**BTB/POZ domain-containing protein KCTD5 (Kctd5) in Mus musculus**

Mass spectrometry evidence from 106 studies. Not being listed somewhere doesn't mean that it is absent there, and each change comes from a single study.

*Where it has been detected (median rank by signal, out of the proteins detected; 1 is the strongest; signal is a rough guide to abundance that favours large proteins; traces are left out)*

  MIN6 cells  rank 1300 of 8300 (1 study)
  granulosa cells  rank 1000 of 3200 (1 study)
  Pfa1 cells  rank 1300 of 4100 (1 study)
  lung fibroblasts  rank 1900 of 7100 (1 study)
  cancer-associated fibroblasts  rank 2000 of 5500 (1 study)
  oocytes and preimplantation embryos  rank 1400 of 2600 (1 study)
  primary myoblasts  rank 2300 of 6000 (1 study)
  MII oocytes  rank 2200 of 5200 (2 studies)
  cortical cultures (Mus musculus with Human alphaherpesvirus 1)  rank 2000 of 4100 (1 study)
  cortical cultures  rank 2100 of 4200 (1 study)
  MEF cells  rank 2300 of 5100 (1 study)
  hepatoma cells  rank 3100 of 8600 (1 study)
  late 1-cell embryo  rank 2400 of 5200 (2 studies, 2200 to 2700)
  spinal cord stem cell cultures  rank 2900 of 7700 (1 study)
  saliva  rank 1800 of 2700 (1 study)
  Hepa 1-6 cells  rank 2600 of 6100 (2 studies, 2400 to 2900)
  embryonic fibroblasts  rank 2700 of 6400 (17 studies, middle half 2100 to 3400)
  calvarial osteoblasts  rank 2400 of 4800 (1 study)
  GT1-7 cells  rank 2300 of 4200 (1 study)
  late 2-cell embryo  rank 2600 of 5200 (2 studies, 2500 to 2600)
  pericytes  rank 2500 of 5000 (1 study)
  C2C12 myotubes  rank 2700 of 5300 (2 studies, 1000 to 4400)
  small intestine  rank 3100 of 6900 (1 study)
  skin fibroblasts  rank 2800 of 5400 (1 study)
  jejunum  rank 3500 of 7600 (2 studies, 1900 to 5100)
  intestine  rank 3600 of 7800 (2 studies, 3300 to 3900)
  CLU177 cells  rank 2800 of 4100 (1 study)
  cytotoxic T cells  rank 3500 of 6600 (3 studies, 3100 to 4600)
  tenocytes  rank 3500 of 6200 (1 study)
  retinal progenitor cells  rank 3100 of 4700 (1 study)
  immortalized bone marrow-derived macrophages  rank 3000 of 4600 (2 studies, 2000 to 4100)
  cortical neurons  rank 3100 of 4900 (1 study)
  cortical neurons (Mus musculus with West Nile virus)  rank 3200 of 4800 (1 study)
  embryonic cerebral cortex  rank 3400 of 5300 (1 study)
  podocytes  rank 4000 of 7400 (1 study)
  fibroblasts  rank 4200 of 7900 (1 study)
  embryonic stem cells  rank 3800 of 6400 (8 studies, middle half 2700 to 4000)
  BV-2 cells  rank 3700 of 6200 (3 studies, 3600 to 5500)
  spinal cord neural stem cells  rank 3500 of 5400 (1 study)
  B16 cells  rank 3800 of 5600 (1 study)
  CGR8 cells  rank 3900 of 6000 (1 study)
  somites  rank 4500 of 7800 (1 study)
  muscle stem cells  rank 4200 of 6900 (1 study)
  stomach  rank 4600 of 8000 (2 studies, 4400 to 4700)
  intestinal epithelial cells  rank 4400 of 7300 (1 study)
  paw skin  rank 4300 of 6900 (2 studies)
  small cell lung cancer cells  rank 3900 of 5700 (1 study)
  posterior presomitic mesoderm  rank 4500 of 7400 (1 study)
  cerebral cortex  rank 4500 of 7100 (2 studies, 4200 to 4700)
  CD8+ T cells  rank 4600 of 7200 (4 studies, 3700 to 4700)
  colon epithelial cells  rank 4700 of 7300 (2 studies, 4400 to 4900)
  T cells  rank 4800 of 7400 (1 study)
  ML-1 cells  rank 4700 of 7000 (1 study)
  ovary  rank 5000 of 7900 (1 study)
  anterior presomitic mesoderm  rank 5000 of 7500 (1 study)
  colon  rank 5300 of 8200 (2 studies, 4400 to 6100)
  gonadal white adipocytes  rank 5100 of 7600 (1 study)
  brain  rank 5500 of 8600 (2 studies, 4500 to 6500)
  neuroblastoma tumor  rank 5400 of 8200 (2 studies, 4000 to 6800)
  bone marrow-derived macrophages  rank 5400 of 7800 (1 study)
  spinal cord macrophages  rank 5800 of 8400 (1 study)

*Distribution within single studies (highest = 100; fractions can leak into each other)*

  MII oocytes 100, late 1-cell embryo 100, late 2-cell embryo 78, 4-cell embryo 57, down to blastocyst 30
  fractions of neural stem cells: cytosol 100, whole 69, nucleus 34
  fractions of 4T1 cells: 2800 g pellet 100, large extracellular vesicles 52, blebbisomes 42, motile vesicles 26, down to small extracellular vesicles 15

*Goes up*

  primary B cells from mouse lymph nodes; activated vs naive: quantified only in Activated control (n=3)
  CD19+ B cells sorted from lymph nodes of adult C57BL/6 mice; LPS and IL-4 (24 h) vs naive: quantified only in LPS + IL-4 (n=3)
  primary CD4+ T cells from mice transduced with an empty vector; CD3/CD28 activation for 24 h vs non-stimulated, empty vector: 2.6× (n=4)
  primary CD4+ T cells from mice transduced with an empty vector; CD3/CD28 activation for 48 h vs non-stimulated, empty vector: 2.9× (n=4)
  CD8+ T cells from wild-type mice; CD3/CD28 stimulation for 48 h vs not stimulated, Foxk1 knockout: 7.8× (n=4)
  decellularized extracellular matrix of colon from mice; DSS colitis day 10 vs healthy: 2.3× (n=5)
  mouse embryonic fibroblasts and early iPSC colonies during reprogramming with Yamanaka factors; day 3 vs day 0 of reprogramming, CYLD-deficient: 1.7× (n=3)
  mouse embryonic stem cells (E14TG2a) differentiated towards epiblast-like cells; 72 h of epiblast-like cell induction vs untreated: 1.5× (n=4)
  medium conditioned for 24 h by gonadal white adipose tissue adipocytes from high-fat-diet-fed mice; medium from Atg7 knockout adipocytes vs medium from wild type adipocytes, both on high-fat diet: 2.2× (n=4)
  mouse Hepa1-6 hepatoma cells; 6-AN/Cys@ZIF-8 (24 h) vs untreated: 1.6× (n=4)
  immortalized mouse macrophages (wild type); LPS (24 h) vs untreated: 2.3× (n=3)
  immortalized mouse macrophages with CRISPR MARCKS knockout; LPS (6 h) vs untreated, in MARCKS knockout cells: 3.1× (n=3)
  liver of mice; CDAHFD vs regular chow: quantified only in CDAHFD (n=6)

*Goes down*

  primary B cells from mouse lymph nodes, activated in culture; rapamycin vs no rapamycin, both with anti-IgM + anti-CD40 + IL-4: 6× (n=3)
  primary B cells from mouse lymph nodes; MYCi361 vs untreated, both activated: 1.9× (n=3)
  C2C12 mouse myotubes; sorafenib vs DMSO: 2.9× (n=3)
  in vitro activated cytotoxic T lymphocytes from mouse, maintained in IL-2; Usp30 knockout vs wild type, IL-2 maintained: 1.7× (n=4)
  immortalized mouse embryonic fibroblasts; Clpp knockout vs control, both with non-targeting siRNA: 1.7× (n=3)
  immortalized mouse embryonic fibroblasts; Clpp knockout plus Lonp1 knockdown vs control: 1.7× (n=3)
  mouse embryonic stem cell-derived gastruloids; 96 h vs 0 h: 1.6× (n=3)
  mouse embryonic stem cell-derived gastruloids; 120 h vs 0 h: 1.6× (n=3)
  kidney of C57BL/6J mice; 4 weeks vs 1 week of age: 1.9× (n=10)
  cultured primary mouse mast cells; IgE and IL-33 vs untreated: 1.5× (n=4)
  mouse embryonic fibroblast (MEF) cells; osmotic stress (sucrose 450 mosm/L, 24 h) vs control medium, both Bpgm knockdown: 1.5× (n=5)
  retina of mice; Ddx41 KI/KI knock-in vs wild type: 1.5× (n=3)

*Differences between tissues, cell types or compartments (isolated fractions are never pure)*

  extracellular vesicles from mouse 4T1 breast cancer cells; MoVes vs large EVs: 2.3× lower (n=3)
  mouse neural stem cells; nucleus vs whole cell input: 2.1× lower (n=4)
  mouse neural stem cells; nucleus vs cytosol: 3× lower (n=4)

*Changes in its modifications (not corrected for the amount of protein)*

  S29 phosphorylation (Q8VC57): quiescent primary lung fibroblasts from mice, grown to confluence in culture; 450 mOsm/l medium vs 350 mOsm/l control, both at 37 °C: 1.4× higher (n=2)